== REEP6 (Receptor expression-enhancing protein 6) in Bos taurus ==

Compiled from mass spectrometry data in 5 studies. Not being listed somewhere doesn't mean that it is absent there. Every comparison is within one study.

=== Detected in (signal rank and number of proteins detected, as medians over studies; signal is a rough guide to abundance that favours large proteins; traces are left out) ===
- sperm — no. 1000 of 1700 (3 studies, 690 to 1100)
- kidney — no. 2300 of 5200 (1 study)

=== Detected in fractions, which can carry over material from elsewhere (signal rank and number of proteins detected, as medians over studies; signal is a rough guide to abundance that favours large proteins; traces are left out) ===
- rod outer segments, membranes — no. 460 of 2900 (1 study)